**queC (7-cyano-7-deazaguanine synthase), Bordetella pertussis**

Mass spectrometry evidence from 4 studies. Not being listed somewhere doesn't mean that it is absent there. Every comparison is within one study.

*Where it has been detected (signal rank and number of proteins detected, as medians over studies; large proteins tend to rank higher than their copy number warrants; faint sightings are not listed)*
* cultured cells — no. 700 of 1500 (4 studies, 640 to 870)

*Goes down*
* Bordetella pertussis Tohama I cultured in Steiner-Scholte medium | hfq deletion vs wild type, both in iron-depleted medium | 1.9× (n=4)
* Bordetella pertussis Tohama I cultured in Steiner-Scholte medium | iron-depleted vs iron-replete medium, wild type | 1.7× (n=4)
* Bordetella pertussis Tohama I cultured in Steiner-Scholte medium | iron-depleted vs iron-replete medium, hfq mutant | 2.8× (n=4)